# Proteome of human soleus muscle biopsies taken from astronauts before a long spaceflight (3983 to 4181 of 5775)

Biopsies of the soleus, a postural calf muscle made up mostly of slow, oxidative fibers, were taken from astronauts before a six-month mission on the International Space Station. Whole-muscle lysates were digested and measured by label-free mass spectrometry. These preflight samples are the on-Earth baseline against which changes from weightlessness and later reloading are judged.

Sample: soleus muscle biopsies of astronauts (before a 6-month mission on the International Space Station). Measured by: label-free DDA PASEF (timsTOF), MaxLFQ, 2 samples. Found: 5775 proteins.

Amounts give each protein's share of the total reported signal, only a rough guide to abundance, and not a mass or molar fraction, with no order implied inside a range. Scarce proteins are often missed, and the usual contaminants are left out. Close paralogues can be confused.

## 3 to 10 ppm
gene_name	protein
AARS2	Alanine--tRNA ligase, mitochondrial
ABI2	Abl interactor 2
ABR	Active breakpoint cluster region-related protein
ACAD10	Acyl-CoA dehydrogenase family member 10
ACOT11	Acyl-coenzyme A thioesterase 11
ACSF3	Malonate--CoA ligase ACSF3, mitochondrial
AGFG1	Arf-GAP domain and FG repeat-containing protein 1
AGPAT3	1-acyl-sn-glycerol-3-phosphate acyltransferase gamma
AKAP8	A-kinase anchor protein 8
ALG5	Dolichyl-phosphate beta-glucosyltransferase
AP1M1	AP-1 complex subunit mu-1
APMAP	Adipocyte plasma membrane-associated protein
APOD	Apolipoprotein D
ARF5	ADP-ribosylation factor 5
ARHGEF10L	Rho guanine nucleotide exchange factor 10-like protein
ARMC8	Armadillo repeat-containing protein 8
ASF1A	Histone chaperone ASF1A
ATE1	Arginyl-tRNA--protein transferase 1
ATG4B	Cysteine protease ATG4B
B4GALT4	Beta-1,4-galactosyltransferase 4
BAIAP2	BAR/IMD domain-containing adapter protein 2
BET1	BET1 homolog
BMP1/TLL2	Bone morphogenetic protein 1
BOLA2	BolA-like protein 2
BZW1	eIF5-mimic protein 2
C1RL	Complement C1r subcomponent-like protein
C4orf54	Uncharacterized protein C4orf54
C6	Complement component C6
CA12	Carbonic anhydrase 12
CACHD1	VWFA and cache domain-containing protein 1
CANT1	Soluble calcium-activated nucleotidase 1
CAV2	Caveolin-2
CCN2	CCN family member 2
CD109	CD109 antigen
CDK12	Cyclin-dependent kinase 12
CDK5	Cyclin-dependent kinase 5
CENPF	Centromere protein F
CEP97	Centrosomal protein of 97 kDa
COG7	Conserved oligomeric Golgi complex subunit 7
COL5A2	Collagen alpha-2(V) chain
CSNK2B	Casein kinase II subunit beta
CSTF2	Cleavage stimulation factor subunit 2
CTR9	RNA polymerase-associated protein CTR9 homolog
CXXC1	CXXC-type zinc finger protein 1
DCP1B	mRNA-decapping enzyme 1B
DHRS4	Dehydrogenase/reductase SDR family member 4
DIMT1	Dimethyladenosine transferase
DLC1	Rho GTPase-activating protein 7
DNASE2	Deoxyribonuclease-2-alpha
DTD1	D-aminoacyl-tRNA deacylase 1
EIF2AK4	eIF-2-alpha kinase GCN2
EIF2B1	Translation initiation factor eIF2B subunit alpha
EML2	Echinoderm microtubule-associated protein-like 2
ENTPD5	Nucleoside diphosphate phosphatase ENTPD5
ERAP1	Endoplasmic reticulum aminopeptidase 1
F13B	Coagulation factor XIII B chain
F9	Coagulation factor IX
FADS3	Fatty acid desaturase 3
FAF1	FAS-associated factor 1
FBL	rRNA 2'-O-methyltransferase fibrillarin
FBXW11/BTRC	F-box/WD repeat-containing protein 11
FLCN	Folliculin
FUBP3	Far upstream element-binding protein 3
GFER	FAD-linked sulfhydryl oxidase ALR
GLI2	Zinc finger protein GLI2
GMDS	GDP-mannose 4,6 dehydratase
GMPPB	Mannose-1-phosphate guanylyltransferase catalytic subunit beta
GMPR2	GMP reductase 2
GNS	N-acetylglucosamine-6-sulfatase
GSDMD	Gasdermin-D
H3-3A	Histone H3.3
HERC1	Probable E3 ubiquitin-protein ligase HERC1
HMBS	Porphobilinogen deaminase
HMG20B	SWI/SNF-related matrix-associated actin-dependent regulator of chromatin subfamily E member 1-related
HRG	Histidine-rich glycoprotein
HSPA13	Heat shock 70 kDa protein 13
IGBP1	Immunoglobulin-binding protein 1
IGHV3-7/IGHV3-21/IGHV3-48/…	Immunoglobulin heavy variable 3-7
INPP5B	Type II inositol 1,4,5-trisphosphate 5-phosphatase
INTS12	Integrator complex subunit 12
ITGA6	Integrin alpha-6
ITGB4	Integrin beta-4
IWS1	Protein IWS1 homolog
JOSD2	Josephin-2
JPT2	Jupiter microtubule associated homolog 2
KMT2A	Histone-lysine N-methyltransferase 2A
LCMT1	Leucine carboxyl methyltransferase 1
LDLR	Low-density lipoprotein receptor
LEMD3	Inner nuclear membrane protein Man1
LNPEP	Leucyl-cystinyl aminopeptidase
LRCH1	Leucine-rich repeat and calponin homology domain-containing protein 1
MACO1	Macoilin
MBD3	Methyl-CpG-binding domain protein 3
MCAM	Cell surface glycoprotein MUC18
MIEN1	Migration and invasion enhancer 1
MOV10	Helicase MOV-10
MPHOSPH10	U3 small nucleolar ribonucleoprotein protein MPP10
MRPL2	Large ribosomal subunit protein uL2m
MTFR1L	Mitochondrial fission regulator 1-like
MTO1	5-taurinomethyluridine-[tRNA] synthase subunit MTO1, mitochondrial
MUL1	Mitochondrial ubiquitin ligase activator of NFKB 1
MYLK	Myosin light chain kinase, smooth muscle
NCOA3	Nuclear receptor coactivator 3
NHSL1	NHS-like protein 1
NOL10	Nucleolar protein 10
NPR2	Atrial natriuretic peptide receptor 2
NSMCE2	E3 SUMO-protein ligase NSE2
NT5C2	Cytosolic purine 5'-nucleotidase
NUDT16L1	Tudor-interacting repair regulator protein
OSBPL6	Oxysterol-binding protein-related protein 6
PAK4	Serine/threonine-protein kinase PAK 4
PDE8A	High affinity cAMP-specific and IBMX-insensitive 3',5'-cyclic phosphodiesterase 8A
PDPK1/PDPK2P	3-phosphoinositide-dependent protein kinase 1
PEF1	Peflin
PHF14	PHD finger protein 14
PI4K2A	Phosphatidylinositol 4-kinase type 2-alpha
PIGU	GPI-anchor transamidase component PIGU
PITPNM1	Membrane-associated phosphatidylinositol transfer protein 1
PLG	Plasminogen
POLR2E	DNA-directed RNA polymerases I, II, and III subunit RPABC1
PPM1G	Protein phosphatase 1G
PPP6C	Serine/threonine-protein phosphatase 6 catalytic subunit
PRKCA	Protein kinase C alpha type
PRKCI	Protein kinase C iota type
PRKD3	Serine/threonine-protein kinase D3
PSME4	Proteasome activator complex subunit 4
PTDSS1	Phosphatidylserine synthase 1
PTER	N-acetyltaurine hydrolase
PTGS1	Prostaglandin G/H synthase 1
PTK2	Focal adhesion kinase 1
PUM2	Pumilio homolog 2
QSOX2	Sulfhydryl oxidase 2
R3HDM4	R3H domain-containing protein 4
RAB13	Ras-related protein Rab-13
RANGRF	Ran guanine nucleotide release factor
RBM15	RNA-binding protein 15
RBM25	RNA-binding protein 25
RBM26	RNA-binding protein 26
RBM3	RNA-binding protein 3
RBMX2	RNA-binding motif protein, X-linked 2
RCC1L	RCC1-like G exchanging factor-like protein
RFT1	Man(5)GlcNAc(2)-PP-dolichol translocation protein RFT1
RGS10	Regulator of G-protein signaling 10
RIF1	Telomere-associated protein RIF1
RNF25	E3 ubiquitin-protein ligase RNF25
RPL36	Large ribosomal subunit protein eL36
RRM2B	Ribonucleoside-diphosphate reductase subunit M2 B
RRP7A	Ribosomal RNA-processing protein 7 homolog A
SCAF1	Splicing factor, arginine/serine-rich 19
SCAMP2	Secretory carrier-associated membrane protein 2
SCRIB	Protein scribble homolog
SDHAF4	Succinate dehydrogenase assembly factor 4, mitochondrial
SEL1L	Protein sel-1 homolog 1
SELENOM	Selenoprotein M
SEPTIN11	Septin-11
SETD3	Actin-histidine N-methyltransferase
SFSWAP	Splicing factor, suppressor of white-apricot homolog
SH3GL1	Endophilin-A2
SLC15A4	Solute carrier family 15 member 4
SMAP	Small acidic protein
SMAP1	Stromal membrane-associated protein 1
SMARCD1	SWI/SNF-related matrix-associated actin-dependent regulator of chromatin subfamily D member 1
SMC5	Structural maintenance of chromosomes protein 5
SMG9	Nonsense-mediated mRNA decay factor SMG9
SPCS1	Signal peptidase complex subunit 1
SRM	Spermidine synthase
STAMBPL1	AMSH-like protease
SUMF2	Inactive C-alpha-formylglycine-generating enzyme 2
TBC1D15	TBC1 domain family member 15
TBCC	Tubulin-specific chaperone C
TBL2	Transducin beta-like protein 2
TEX264	Testis-expressed protein 264
TGM2	Protein-glutamine gamma-glutamyltransferase 2
TMCO1	Calcium load-activated calcium channel
TMED1	Transmembrane emp24 domain-containing protein 1
TMEM230	Transmembrane protein 230
TMEM30A	Cell cycle control protein 50A
TRIM21	E3 ubiquitin-protein ligase TRIM21
TRMT1	tRNA (guanine(26)-N(2))-dimethyltransferase
TTC13	Tetratricopeptide repeat protein 13
TUT4	Terminal uridylyltransferase 4
UBA7	Ubiquitin-like modifier-activating enzyme 7
UBE2R2	Ubiquitin-conjugating enzyme E2 R2
UBQLN2	Ubiquilin-2
UBQLN4	Ubiquilin-4
UBR3	E3 ubiquitin-protein ligase UBR3
UQCC3	Ubiquinol-cytochrome-c reductase complex assembly factor 3
USP11	Ubiquitin carboxyl-terminal hydrolase 11
UTP6	U3 small nucleolar RNA-associated protein 6 homolog
VKORC1	Vitamin K epoxide reductase complex subunit 1
VPS18	Vacuolar protein sorting-associated protein 18 homolog
VPS28	Vacuolar protein sorting-associated protein 28 homolog
VPS37B	Vacuolar protein sorting-associated protein 37B
WDR45	WD repeat domain phosphoinositide-interacting protein 4
WFS1	Wolframin
ZCCHC9	Zinc finger CCHC domain-containing protein 9
ZFHX4	Zinc finger homeobox protein 4
ZFYVE1	Zinc finger FYVE domain-containing protein 1
ZYG11B	Protein zyg-11 homolog B